Title: fps1, Farnesyl pyrophosphate synthase, Schizosaccharomyces pombe

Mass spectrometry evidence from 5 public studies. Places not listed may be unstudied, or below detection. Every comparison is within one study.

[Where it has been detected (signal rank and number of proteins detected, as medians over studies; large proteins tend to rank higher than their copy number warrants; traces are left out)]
  cultured cells  #240 of 1800 (4 studies, 110 to 340)

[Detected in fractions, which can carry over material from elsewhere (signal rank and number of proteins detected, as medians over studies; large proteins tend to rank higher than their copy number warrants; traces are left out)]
  cultured cells, culture medium  #450 of 2800 (1 study)

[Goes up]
  phosphate starvation for 12 h vs phosphate-replete medium — culture medium of Schizosaccharomyces pombe cells grown in defined synthetic medium for 12 h — 5.2× (n=3)